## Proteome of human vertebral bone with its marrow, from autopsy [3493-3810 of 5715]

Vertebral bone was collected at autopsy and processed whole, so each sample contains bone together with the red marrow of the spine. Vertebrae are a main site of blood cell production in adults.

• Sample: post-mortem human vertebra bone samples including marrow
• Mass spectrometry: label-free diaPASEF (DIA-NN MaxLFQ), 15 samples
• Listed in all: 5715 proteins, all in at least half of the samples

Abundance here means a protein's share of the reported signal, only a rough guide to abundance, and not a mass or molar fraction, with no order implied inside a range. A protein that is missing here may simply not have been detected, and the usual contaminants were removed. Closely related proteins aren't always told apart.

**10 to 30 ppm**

• AAAS
• AAMDC
• ABCB7
• ABCF3
• ABHD11
• ABHD12
• ABRAXAS2
• ACAD8
• ACADSB
• ACSM2A/ACSM2B
• ACYP1
• ADPRS
• AFG2A
• AGPAT1
• AGPAT2
• AIDA
• AK4
• ALDH5A1
• ALKBH5
• ANKRD22
• ANKRD44
• ANLN
• ANO6
• AQR
• ARAF
• ARL11
• ASH2L
• ASRGL1
• ATAD1
• ATP2B1
• ATP6V0A2
• BABAM1
• BAG1
• BCCIP
• BDH2
• BIN1
• BLOC1S3
• BOLA1
• CACNA2D1
• CAMK2G
• CAPN7
• CARMIL1
• CC2D1A
• CDC40
• CDCA8
• CDH1
• CEMIP2
• CHORDC1
• CNBP
• COG1
• COG6
• COPS8
• COQ8A
• COX7A2L
• CPM
• CPSF3
• CTBP2
• CTSL
• CXorf38
• CYP1B1
• DCAF7
• DCAKD
• DDX19A
• DDX24
• DDX47
• DDX52
• DERL1
• DGKZ
• DHCR7
• DHX29
• DIAPH2
• DNAAF5
• DOCK10
• DPF2
• DPP9
• DRG2
• DSN1
• ECE1
• ECM1
• ELF1
• ERI3
• ESCO2
• EXOSC10
• EXOSC2
• EXOSC8
• FCHO2
• FGL2
• FHIP2A
• FIRRM
• FKBP10
• FKBP9
• FMR1
• G3BP2
• GADD45GIP1
• GALNT2
• GCC2
• GEMIN5
• GHITM
• GID8
• GIMAP5
• GNA11/GNAQ
• GNL1
• GNL2
• GOLGA2
• GOLGA4
• GOLPH3
• GOLPH3L
• GPAA1
• GSKIP
• GSTZ1
• GZMA
• HDAC1
• HECTD3
• HEXIM1
• HIP1
• HPR
• HSPA13
• HYPK
• IGFALS
• IKZF1
• INTS3
• IRAK4
• KANK2
• KANK4
• KDM1A
• KDM2A
• KDSR
• KLHDC1
• KRAS
• KYAT3
• LAIR1
• LARP7
• LBP
• LMAN2L
• LRCH3
• LRWD1
• LST1
• LTBP1
• LYST
• MAEA
• MBLAC2
• MBOAT7
• MDC1
• MECP2
• MED11
• METTL9
• MGST1
• MIA2
• MICOS10
• MOSPD2
• MRI1
• MROH2B
• MRPL13
• MRPL18
• MRPL49
• MRPS31
• MRPS33
• MRPS7
• MRPS9
• MSLN
• MSRB3
• MTMR12
• MTMR3
• MTX2
• MYO1E
• MYO9A
• NAE1
• NAXD
• NCOR1
• NDUFA3
• NEB
• NECAP1
• NEDD4
• NEMF
• NFU1
• NHLRC2
• NHLRC3
• NT5C
• NT5C3A
• NUBP1
• NUP37
• OBSCN
• OSBPL9
• OSGEP
• OTUD6B
• P2RX4
• PAF1
• PCNP
• PDCD5
• PDCL
• PDE6D
• PDPR
• PDZD8
• PGGT1B
• PGLYRP2
• PHYKPL
• PIH1D1
• PIK3R4
• PNKP
• PNPLA6
• POFUT1
• POGLUT1
• POLDIP3
• POLR2H
• PON1
• PON3
• PPP1R8
• PPP1R9B
• PPP3CB
• PRIM2
• PRPF38A
• PRPF39
• PSAT1
• PTER
• PTMS
• PTP4A2/PTP4A1
• PTPRE
• PYCR2
• RAB38/RAB32
• RABGAP1
• RAE1
• RALGAPA2
• RANBP3
• RB1CC1
• RBM12B
• RETREG3
• RGCC
• RIN3
• RIPK1
• RMDN1
• RNASEL
• RNF126
• RNF14
• RNF31
• RRAGB/RRAGA
• RRP1
• RRP9
• SASH3
• SCLY
• SCRN1
• SCYL1
• SEC24D
• SEH1L
• SEL1L
• SELL
• SELP
• SENP2
• SEPHS2
• SERPINA10
• SHC1
• SIRT2
• SKIC3
• SLC17A5
• SLC1A4
• SLC27A1
• SLC30A9
• SLC38A5
• SMAP1
• SNX9
• SPECC1
• SPG21
• SPPL2A
• SPR
• STAM
• STARD3
• STK11IP
• STK24
• STK39
• STRN3
• STX10
• STX11
• STX17
• SUGP2
• SULT1A3/SULT1A4
• SUMO1P1
• SUPT5H
• SYTL4
• TAB1
• TBC1D2B
• TBCE
• TBL2
• TCL1A
• TELO2
• THOC6
• TMEM167A
• TMEM9
• TMX2
• TOM1
• TOR1B
• TPD52
• TRABD
• TRAF3IP3
• TRAPPC1
• TRAPPC12
• TRIM22
• TRIP4
• TSTD1
• TTC38
• TXLNA
• TXNDC9
• UBXN4
• UBXN6
• USE1
• USP11
• USP39
• VCPIP1
• VKORC1L1
• VMA12
• VPS26B
• VPS53
• WAPL
• WDHD1
• WDR12
• WTAP
• XRN1
• ZC3HAV1L
• ZNRD2
• ZSWIM9